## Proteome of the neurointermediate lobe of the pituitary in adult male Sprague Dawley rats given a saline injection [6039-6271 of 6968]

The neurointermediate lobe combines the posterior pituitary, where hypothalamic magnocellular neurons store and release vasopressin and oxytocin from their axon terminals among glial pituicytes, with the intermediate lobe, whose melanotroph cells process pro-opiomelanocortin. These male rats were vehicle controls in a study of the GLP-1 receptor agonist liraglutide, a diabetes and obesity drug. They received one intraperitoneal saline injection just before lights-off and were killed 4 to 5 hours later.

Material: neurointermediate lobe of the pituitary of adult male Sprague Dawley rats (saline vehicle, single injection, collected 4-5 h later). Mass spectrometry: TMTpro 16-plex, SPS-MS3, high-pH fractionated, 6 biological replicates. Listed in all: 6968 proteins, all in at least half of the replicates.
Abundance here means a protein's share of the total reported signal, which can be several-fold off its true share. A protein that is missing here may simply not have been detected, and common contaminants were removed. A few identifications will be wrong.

Nars2 – Asparaginyl-tRNA synthetase 2, mitochondrial [A0A8I6A485] | 12 ppm
Galnt18 – Polypeptide N-acetylgalactosaminyltransferase 18 [A0A8J8XFR5] | 12 ppm
Cyba – Cytochrome b-245 light chain [A0A8I5ZW01] | 12 ppm
Cdk1 – Cyclin-dependent kinase 1 [P39951] | 12 ppm
Cpa2 – Carboxypeptidase A2 [G3V976] | 12 ppm
Cept1 – Choline/ethanolamine phosphotransferase 1, isoform CRA_b [A0A8I5ZMF2] | 12 ppm
Abcb4 – Phosphatidylcholine translocator ABCB4 [G3V9C8] | 12 ppm
Npy – Pro-neuropeptide Y [P07808] | 12 ppm
Q6MG12 – Uncharacterized protein C6orf136 homolog | 12 ppm
Tmem14c – RCG44002, isoform CRA_a [B0BNJ9] | 12 ppm
Fars2 – Phenylalanine--tRNA ligase, mitochondrial [A0A8I6AGZ1] | 12 ppm
Clcn5 – H(+)/Cl(-) exchange transporter 5 [P51796] | 12 ppm
Trabd – Similar to RIKEN cDNA 5730502D15 gene (Predicted) [D3ZML4] | 12 ppm
Ppip5k1 – Inositol hexakisphosphate and diphosphoinositol-pentakisphosphate kinase 1 [A0A8I6AQK2] | 12 ppm
AABR07049918.1 – 60S ribosomal protein L7a [D3ZNA3] | 12 ppm
Vamp3 – Vesicle-associated membrane protein 3 [A0A8I5ZZ29] | 12 ppm
Shd – Similar to src homology 2 domain-containing transforming protein D [B0BN15] | 12 ppm
Sesn3 – Sestrin 3 [D4A469] | 12 ppm
Cfhr2 – Complement factor H-related 2 [F1LWS4] | 12 ppm
Slc25a21 – Mitochondrial 2-oxodicarboxylate carrier [A0A140TAF1] | 12 ppm
Clec16a – C-type lectin domain-containing 16A [A0A8I6AX58] | 12 ppm
Fam241b – Family with sequence similarity 241 member B [B0BMZ1] | 12 ppm
Dennd2a – DENN domain-containing 2A [D3ZLQ1] | 12 ppm
Hspb8 – Heat shock protein beta-8 [Q9EPX0] | 12 ppm
Srcap – Snf2-related CREBBP activator protein [M0R750] | 12 ppm
Dnah7 – Dynein axonemal heavy chain 7 [A0A1W2Q612] | 12 ppm
Ttc13 – Tetratricopeptide repeat domain 13 [A0A8I6AC50] | 12 ppm
Sptbn4 – Spectrin beta chain [A0A0G2K677] | 12 ppm
Fhip1a – FHF complex subunit HOOK-interacting protein 1A [A0A8I6GM32] | 12 ppm
Ptk2b – Protein-tyrosine kinase 2-beta [P70600] | 12 ppm
Lrwd1 – Leucine-rich repeats and WD repeat domain-containing 1 [A0A8I6GMI0] | 12 ppm
Eif1ax – Eukaryotic translation initiation factor 1A, X-linked [A0A8I6A8I7] | 12 ppm
Pcdh8 – Protocadherin-8 [D3ZE55] | 12 ppm
Ube2j2 – Similar to Ubc6p homolog, isoform CRA_a [A0A0G2K8C5] | 12 ppm
Serinc1 – Serine incorporator 1 [Q7TNK0] | 12 ppm
Tmsb10 – Thymosin beta-10 [P63312] | 12 ppm
Szt2 – SZT2 subunit of KICSTOR complex [D3ZUQ8] | 12 ppm
Isyna1 – Inositol-3-phosphate synthase 1 [Q6AYK3] | 12 ppm
Casp8ap2 – Caspase 8-associated protein 2 [D4A7V6] | 12 ppm
Fbxo44 – F-box protein 44 [D4A6R1] | 12 ppm
Brat1 – BRCA1-associated ATM activator 1 [D3ZSM9] | 12 ppm
Fibp – FGF1 intracellular-binding protein [A0A8I5Y9V2] | 12 ppm
Fdx1 – Adrenodoxin, mitochondrial [G3V7L0] | 12 ppm
LOC108348112 – Bromodomain-containing protein 2 [A0A0G2K1Z8] | 12 ppm
Ddx56 – RNA helicase [A0A0G2K0E0] | 12 ppm
Pi16 – Peptidase inhibitor 16 [D3ZGM7] | 12 ppm
Slc38a1 – Sodium-coupled neutral amino acid symporter 1 [Q9JM15] | 12 ppm
Nudt4 – Diphosphoinositol polyphosphate phosphohydrolase 2 [Q99MY2] | 12 ppm
Mterf2 – Transcription termination factor 2, mitochondrial [A0A8I6GHQ6] | 12 ppm
Shisa6 – Shisa family member 6 [A0A8I6AEE6] | 12 ppm
ENSRNOG00000065040 – Ig-like domain-containing protein [A0A8I6A7R6] | 12 ppm
Smg6 – SMG6 nonsense mediated mRNA decay factor [D4A589] | 12 ppm
Kitlg – Kit ligand [P21581] | 12 ppm
LOC120102351 – RING1 and YY1-binding protein [A0A8I6B4T5] | 12 ppm
Slc25a31 – ADP/ATP translocase [D3ZB81] | 12 ppm
Mlf2 – Myeloid leukemia factor 2 [A0A0G2K8Z8] | 12 ppm
Sike1 – Suppressor of IKBKE 1 [Q5FWT9] | 12 ppm
Mcoln1 – Mucolipin TRP cation channel 1 [A0A8I6G3L4] | 12 ppm
Pomgnt1 – Protein O-linked-mannose beta-1,2-N-acetylglucosaminyltransferase 1 [Q5XIN7] | 12 ppm
Tgfb3 – Transforming growth factor beta-3 proprotein [Q07258] | 12 ppm
Cyp1b1 – Cytochrome P450 1B1 [Q64678] | 12 ppm
LOC120100784 – Spindlin-1-like [A0A8I6A4I2] | 12 ppm
Ifih1 – Interferon-induced with helicase C domain 1 [A0A8I5Y1S7] | 12 ppm
Fam32a – Protein FAM32A [B2RYG1] | 12 ppm
Chd6 – Chromodomain-helicase-DNA-binding protein 6 [A0A8I6ARM3] | 12 ppm
Ube2b – Ubiquitin-conjugating enzyme E2 B [P63149] | 12 ppm
Pkib – Protein kinase inhibitor beta, cAMP dependent, catalytic, isoform CRA_a [Q8R4R3] | 12 ppm
Prkd2 – Serine/threonine-protein kinase D2 [Q5XIS9] | 12 ppm
Slc11a2 – Natural resistance-associated macrophage protein 2 [Q4QR92] | 12 ppm
Dnttip1 – Deoxynucleotidyltransferase terminal-interacting protein 1 [F7EMW3] | 12 ppm
Mgll – Monoglyceride lipase [A0A8I5ZPF3] | 12 ppm
Hmox1 – Heme oxygenase 1 [P06762] | 12 ppm
Slfn5 – Schlafen family member 5 [A0A096MK60] | 12 ppm
Gria4 – Glutamate receptor 4 [P19493] | 12 ppm
Eef1akmt1 – EEF1A lysine methyltransferase 1 [A0A096MKD1] | 12 ppm
Brd4 – Bromodomain-containing 4 [A0A0G2JYV0] | 12 ppm
Cacnb4 – Voltage-dependent L-type calcium channel subunit beta-4 [D4A055] | 12 ppm
Dnah17 – Dynein, axonemal, heavy chain 17 [D4A599] | 12 ppm
Nr2c2ap – Nuclear receptor 2C2-associated protein [A0A8I6AI65] | 12 ppm
Mettl14 – Methyltransferase-like 14 [A0A8I6A645] | 12 ppm
RT1-Db1 – Rano class II histocompatibility antigen, D-1 beta chain [P18211] | 12 ppm
Prkcz – Protein kinase C zeta type [P09217] | 12 ppm
Q6LED0 – Histone H3.1 | 12 ppm
Uck1 – Uridine-cytidine kinase [B5DF24] | 12 ppm
Rasgrf2 – Ras-specific guanine nucleotide-releasing factor 2 [A0A8I6AL55] | 12 ppm
Brd8 – Bromodomain-containing 8 [E9PTN1] | 12 ppm
Lrrc41 – Leucine-rich repeat-containing protein 41 [Q5M9H1] | 11 ppm
Max – Protein max [P52164] | 11 ppm
Actl6b – Actin-like protein 6B [A0A0G2JW70] | 11 ppm
Ncf2 – Neutrophil cytosol factor 2 [R4I3Z7] | 11 ppm
Rab43 – Ras-related protein Rab-43 [Q53B90] | 11 ppm
Foxk1 – Forkhead box K1 [D3ZU55] | 11 ppm
Rai1 – Retinoic acid-induced 1 [A0A0G2K4G0] | 11 ppm
Dcaf13 – DDB1- and CUL4-associated factor 13 [F1M7P1] | 11 ppm
Sfrp1 – Secreted frizzled-related protein 1 [F1LLX7] | 11 ppm
Rftn1 – Raftlin lipid raft linker 1 [G3V7I2] | 11 ppm
Zfx – Zinc finger protein X-linked [A0A096MJV6] | 11 ppm
Uprt – Uracil phosphoribosyltransferase homolog [A0A8I6G3Q5] | 11 ppm
Prkcd – Protein kinase C delta type [A0A140UHX0] | 11 ppm
Herc3 – HECT and RLD domain-containing E3 ubiquitin protein ligase 3 [D3ZPP6] | 11 ppm
Nfya – Nuclear transcription factor Y subunit [A0A0G2KB97] | 11 ppm
Mrps14 – Mitochondrial ribosomal protein S14 [B2RYT4] | 11 ppm
Col13a1 – Collagen type XIII alpha 1 chain [A0A8I5ZZ94] | 11 ppm
Wdfy2 – WD repeat and FYVE domain-containing 2 [A0A0G2K8S4] | 11 ppm
Man2a1 – Alpha-mannosidase 2 [P28494] | 11 ppm
Traf6 – TNF receptor-associated factor 6 [A0A8I6A434] | 11 ppm
Minar2 – Membrane integral NOTCH2-associated receptor 2 [A0A0G2JZK9] | 11 ppm
Ablim3 – Actin-binding LIM protein family, member 3 [A0A0G2K875] | 11 ppm
Clns1a – Methylosome subunit pICln [Q6P9X1] | 11 ppm
Tctn1 – Tectonic family member 1 [D4A3L5] | 11 ppm
Lamc3 – Laminin gamma 3 (Predicted), isoform CRA_b [A0A0G2K023] | 11 ppm
Ift20 – Hypothetical LOC287541 (Predicted), isoform CRA_c [D3ZSV1] | 11 ppm
Mlst8 – Target of rapamycin complex subunit LST8 [Q9Z2K5] | 11 ppm
Ctnnbip1 – Catenin, beta-interacting protein 1 [A0A8I5Y0T5] | 11 ppm
LOC100361907 – Cfh protein [Q5FVP9] | 11 ppm
Nr2f2 – COUP transcription factor 2 [A0A8I5ZLR6] | 11 ppm
Slc7a5 – Large neutral amino acids transporter small subunit 1 [Q63016] | 11 ppm
Zfp521 – Zinc finger protein 521 [A0A0G2JT53] | 11 ppm
Itgbl1 – Integrin beta-like protein 1 [Q5PQQ8] | 11 ppm
Arhgef6 – Rho guanine nucleotide exchange factor 6 [A0A8I5ZX43] | 11 ppm
Dusp22 – Dual specificity phosphatase 22 (Predicted), isoform CRA_b [A0A8I6AGY7] | 11 ppm
Bloc1s6 – Biogenesis of lysosome-related organelles complex 1 subunit 6 [Q4V8A6] | 11 ppm
Amfr – Autocrine motility factor receptor [A0A0G2K437] | 11 ppm
Phf8 – PHD finger protein 8 [D4AD31] | 11 ppm
Parn – Poly(A)-specific ribonuclease [A0A8J8Y7Y5] | 11 ppm
Zfp385a – Zinc finger protein 385A [A0A0G2K3Y0] | 11 ppm
Limd2 – LIM domain-containing protein 2 [A0A8I6AE12] | 11 ppm
Mlh1 – DNA mismatch repair protein Mlh1 [F1LSD8] | 11 ppm
Rab29 – Ras-related protein Rab [Q66HQ8] | 11 ppm
Fuca2 – Plasma alpha-L-fucosidase [Q6AYS4] | 11 ppm
Rps27a-ps6 – Ubiquitin-40S ribosomal protein S27a [D4A0J6] | 11 ppm
Cbfb – Core-binding factor subunit beta [A0A8I6AB92] | 11 ppm
Rapgef6 – Rap guanine nucleotide exchange factor 6 [A0A8I6GIT4] | 11 ppm
Amn1 – Protein AMN1 homolog [A0A8I6ABJ0] | 11 ppm
Cobl – Protein cordon-bleu [A0A8I6ASN2] | 11 ppm
Vwf – von Willebrand factor [F1M957] | 11 ppm
Lratd2 – LRAT domain-containing 2 [D3ZV96] | 11 ppm
Bnip2 – BCL2-interacting protein 2 [A0A0G2K1P3] | 11 ppm
Kdm2a – F-box and leucine-rich repeat protein 11 (Predicted) [D3ZTJ7] | 11 ppm
Pja2 – E3 ubiquitin-protein ligase Praja-2 [Q63364] | 11 ppm
Gps2 – G protein pathway suppressor 2 [A0A8I6GLY5] | 11 ppm
Cmtm4 – CKLF-like MARVEL transmembrane domain-containing 4 [D4A110] | 11 ppm
Gpam – Glycerol-3-phosphate acyltransferase 1, mitochondrial [A0A0G2JV22] | 11 ppm
Gskip – GSK3B-interacting protein [A0A0H2UHD3] | 11 ppm
Akr1b10 – Aldo-keto reductase family 1 member B10 [Q6AY99] | 11 ppm
Dennd6a – DENN domain-containing 6A [D4A544] | 11 ppm
Akr1c15 – Aldo-keto reductase family 1 member C15 [D3ZF77] | 11 ppm
Jmjd8 – JmjC domain-containing protein 8 [Q6AY40] | 11 ppm
AABR07054456.2 – Uncharacterized protein [A0A8I5ZRY9] | 11 ppm
Map4k3 – Mitogen-activated protein kinase kinase kinase kinase 3 [R9PXT4] | 11 ppm
Bod1 – Biorientation of chromosomes in cell division protein 1 [Q6AYJ2] | 11 ppm
Gfm2 – Ribosome-releasing factor 2, mitochondrial [A0A8I6ARZ7] | 11 ppm
Rpf2 – Ribosome production factor 2 homolog [F7ENM1] | 11 ppm
Smad3 – Mothers against decapentaplegic homolog 3 [P84025] | 11 ppm
Arl4c – ADP ribosylation factor-like GTPase 4C [A0A8I6AQK5] | 11 ppm
Dnajc16 – DnaJ homolog subfamily C member 16 [Q5FVM7] | 11 ppm
Asah2 – Neutral ceramidase [Q91XT9] | 11 ppm
Abcb1a – ATP-binding cassette subfamily B member 1A [Q9JK64] | 11 ppm
Clcn2 – Chloride channel protein 2 [P35525] | 11 ppm
Dtx3 – Deltex E3 ubiquitin ligase 3 [A0A0G2JYQ5] | 11 ppm
Cic – Capicua transcriptional repressor [A0A8I6APH0] | 11 ppm
Mphosph6 – M phase phosphoprotein 6 [M0RDX0] | 11 ppm
Mark4 – Microtubule affinity-regulating kinase 4 [A0A0G2JTD8] | 11 ppm
A0A8I6ALW9 – Uncharacterized protein | 11 ppm
Nog – Noggin [G3V8X8] | 11 ppm
Lix1l – LIX1-like protein [Q5PQQ7] | 11 ppm
Yy1 – Transcription factor YY1 [Q8CHJ4] | 11 ppm
Fads1 – Acyl-CoA (8-3)-desaturase [A0A8I5ZYM0] | 11 ppm
Emc6 – ER membrane protein complex subunit 6 [D4ABX9] | 11 ppm
Wrnip1 – ATPase WRNIP1 [Q8CG07] | 11 ppm
Ddx19b – DEAD-box helicase 19B [A0A8I6GAE6] | 11 ppm
Ncoa1 – Nuclear receptor coactivator [D4A3Q3] | 11 ppm
Otud7b – OTU deubiquitinase 7B [A0A0G2K5N0] | 11 ppm
Rexo4 – REX4 homolog, 3'-5' exonuclease [F7ESM1] | 11 ppm
Rraga – Ras-related GTP-binding protein A [Q63486] | 11 ppm
Srsf6 – Serine/arginine-rich splicing factor 6 [G3V6S8] | 11 ppm
Lrp11 – LDL receptor-related protein 11 [F1M753] | 11 ppm
Rgl2 – Ral guanine nucleotide dissociation stimulator-like 2 [A0A0U1RS29] | 11 ppm
Lzts2 – Leucine zipper putative tumor suppressor 2 [F7FLS6] | 11 ppm
Stmn2 – Stathmin-2 [A0A8I5ZV30] | 11 ppm
Cdan1 – Codanin 1 [D4A1U4] | 11 ppm
Numbl – Numb-like protein [A1L1I3] | 11 ppm
Mrps10 – 28S ribosomal protein S10, mitochondrial [A0A8I6ALP1] | 11 ppm
Wasf1 – Actin-binding protein WASF1 [Q5BJU7] | 10 ppm
Xpr1 – Xenotropic and polytropic retrovirus receptor 1 [A0A8I6ABE7] | 10 ppm
Mkln1 – Muskelin [A0A8I5Y5I8] | 10 ppm
Tbc1d20 – TBC1 domain family, member 20 [Q6AXR1] | 10 ppm
Nat14 – N-acetyltransferase 14 [A0A8I5ZXU2] | 10 ppm
Rsph9 – Radial spoke head component 9 [D4A5Y7] | 10 ppm
Casp7 – Caspase 7 [A0A0G2K9Z4] | 10 ppm
Tmed1 – Transmembrane emp24 domain-containing protein 1 [Q5BK85] | 10 ppm
Aldh3b1 – Aldehyde dehydrogenase family 3 member B1 [Q5XI42] | 10 ppm
Dbndd1 – Dysbindin domain-containing protein 1 [A0A8I6GEW7] | 10 ppm
Sdhaf2 – Succinate dehydrogenase assembly factor 2, mitochondrial [Q5RJQ7] | 10 ppm
Slco1c1 – Solute carrier organic anion transporter family member 1C1 [A0A8I6GJ93] | 10 ppm
Cmc2 – COX assembly mitochondrial protein [D4A471] | 10 ppm
Slc39a1 – Slc39a1 protein [B5DEF5] | 10 ppm
Aaas – Aladin WD repeat nucleoporin [A0A8I5YCH6] | 10 ppm
Igfbp4 – Insulin-like growth factor-binding protein 4 [A0A8I6GKG6] | 10 ppm
Kmt2c – Lysine methyltransferase 2C [A0A8I6G4C0] | 10 ppm
Mlkl – Mixed lineage kinase domain-like pseudokinase [A0A8I5ZV82] | 10 ppm
Sp1 – Transcription factor Sp1 [Q01714] | 10 ppm
Phykpl – 5-phosphohydroxy-L-lysine phospho-lyase [A0A8J8XD81] | 10 ppm
Arrb2 – Beta-arrestin-2 [P29067] | 10 ppm
Agtrap – Type-1 angiotensin II receptor-associated protein [Q642A2] | 10 ppm
Naa20 – N(alpha)-acetyltransferase 20, NatB catalytic subunit [A0A8I6AUK2] | 10 ppm
Zfp326 – Zinc finger protein 326 [A0A096MKE5] | 10 ppm
Ccnd2 – Cyclin D2, isoform CRA_d [G3V8M9] | 10 ppm
Rgs6 – Regulator of G-protein-signaling 6 [A0A8I6GJK3] | 10 ppm
Ptp4a1 – Protein tyrosine phosphatase type IVA 1 [Q78EG7] | 10 ppm
Plxnd1 – Plexin D1 [D4AA77] | 10 ppm
Coq10a – Coenzyme Q10A [A0A0G2JYY6] | 10 ppm
Tbc1d10a – TBC1 domain family, member 10a [F7EVS3] | 10 ppm
Gtf2a2 – Transcription initiation factor IIA subunit 2 [A0A0G2K1B8] | 10 ppm
Pard3 – Partitioning defective 3 homolog [A0A8I6AK77] | 10 ppm
Spred3 – Similar to SPRED-3 (Predicted), isoform CRA_a [A0A096MJ78] | 10 ppm
Rabepk – Rab9 effector protein with kelch motifs [Q4V8F4] | 10 ppm
Dpp4 – Dipeptidyl peptidase 4 [A0A0G2K238] | 10 ppm
Vegfa – Vascular endothelial growth factor A [F1M6X1] | 10 ppm
MGC95210 – Hypothetical LOC287798 [Q4FZS5] | 10 ppm
Frg1l1 – FSHD region gene 1-like 1 [A0A8I6AIP8] | 10 ppm
Xylt1 – Xylosyltransferase 1 [A0A0G2K6K1] | 10 ppm
Eya3 – Eyes absent homolog [A0A0G2JZ01] | 10 ppm
Rere – Arginine-glutamic acid dipeptide repeats protein [Q62901] | 10 ppm
Fam133b – Protein FAM133B [A0A8I6ANF8] | 10 ppm
Gtf2f1 – General transcription factor IIF subunit 1 [A0A8I6A212] | 10 ppm
Gpatch11 – G patch domain-containing protein 11 [F1LV52] | 10 ppm
Orc3 – Origin recognition complex subunit 3 [Q4R180] | 10 ppm
Limk1 – LIM domain kinase 1 [A0A8I6GL45] | 10 ppm
Cacul1 – CDK2-associated and cullin domain-containing protein 1 [Q5XI53] | 10 ppm
Brinp2 – BMP/retinoic acid-inducible neural-specific protein 2 [Q8K1M8] | 10 ppm
Scamp3 – Secretory carrier-associated membrane protein [E9PTW1] | 10 ppm
ENSRNOG00000068499 – Ig-like domain-containing protein [A0A8I6AAM9] | 10 ppm